Proteoglycan 3 (LOC100739611) in Sus scrofa

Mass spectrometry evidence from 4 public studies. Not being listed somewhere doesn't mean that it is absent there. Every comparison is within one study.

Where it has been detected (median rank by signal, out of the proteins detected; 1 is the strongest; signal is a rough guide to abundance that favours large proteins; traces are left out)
- lung | rank 140 of 920 (1 study)
- small intestine submucosa | rank 330 of 1300 (1 study)
- lung upper lobe | rank 1700 of 2900 (1 study)

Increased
- skeletal muscle (tibialis cranialis) of 3.5-month-old pigs; Duchenne muscular dystrophy model (DMD exon 52 deletion) vs wild type: quantified only in DMD (n=3)